Title: 10-formyltetrahydrofolate dehydrogenase (Aldh1l2) in Rattus norvegicus

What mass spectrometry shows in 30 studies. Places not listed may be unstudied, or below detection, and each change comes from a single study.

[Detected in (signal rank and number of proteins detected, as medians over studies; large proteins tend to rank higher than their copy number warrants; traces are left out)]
• liver microtissues; no. 62 of 880 (1 study)
• liver; no. 180 of 3500 (9 studies, middle half 160 to 240)
• submandibular gland; no. 240 of 4700 (1 study)
• bone marrow mesenchymal stromal cells; no. 370 of 7300 (1 study)
• cardiac fibroblasts; no. 390 of 2800 (1 study)
• primary hepatocytes; no. 420 of 2200 (1 study)
• cardiomyocyte-neuron co-culture; no. 520 of 2500 (1 study)
• kidney; no. 760 of 4900 (2 studies, 610 to 920)
• cortical neurons; no. 1100 of 4700 (1 study)
• cardiomyocytes; no. 1400 of 4200 (2 studies, 820 to 1900)
• astrocytes; no. 1400 of 3700 (1 study)
• trigeminal ganglion; no. 2000 of 4800 (1 study)
• atrial cardiomyocytes; no. 2400 of 4400 (1 study)
• prostate; no. 2400 of 3900 (1 study)
• R28 cells; no. 2700 of 4200 (1 study)
• INS-1 cells; no. 3000 of 5000 (1 study)
• INS-1E cells; no. 5300 of 10000 (1 study)

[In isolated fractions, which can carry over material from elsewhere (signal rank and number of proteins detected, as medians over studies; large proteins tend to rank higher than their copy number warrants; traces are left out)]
• cardiomyocytes, membranes and myofilaments; no. 190 of 1500 (1 study)
• liver, microsomes; no. 940 of 5400 (1 study)

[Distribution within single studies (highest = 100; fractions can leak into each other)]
• microvascular fragment spheroids 100, angiotumoroids 97, tumor cell spheroids 45
• fractions of INS-1E cells: membranes 100, whole 41, nucleus 20

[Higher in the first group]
• angiotumoroids of primary rat breast tumor cells co-cultured with adipose-derived microvascular fragments in low-attachment culture vs spheroids of primary rat breast tumor cells grown in low-attachment culture; angiotumoroid (tumor cells plus microvascular fragments) vs tumor cell spheroid: 2× (n=4)
• rat INS-1E insulinoma cells; thapsigargin 200 nM (24 h) vs untreated: 2× (n=2)
• neonatal rat ventricular myocytes in culture; Tbx18 transduction vs GFP transduction: 2× (n=5)

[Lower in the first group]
• primary cells from DMBA-induced mammary tumours of female Wistar rats, expanded in culture; 3D spheroid culture vs 2D monolayer culture: 1.8× (n=5)

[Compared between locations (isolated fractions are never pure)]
• Rattus norvegicus; brain vs liver: 8.5× lower (n=3)
• Rattus norvegicus; cardiac fibroblasts vs cardiomyocytes: 2.5× higher (n=3)
• Rattus norvegicus INS-1E cells; membrane fraction vs total lysate: 2× higher (n=3)
• Rattus norvegicus; kidney vs liver: 5.3× lower (n=3)
• Rattus norvegicus; testis vs liver: 15× lower (n=3)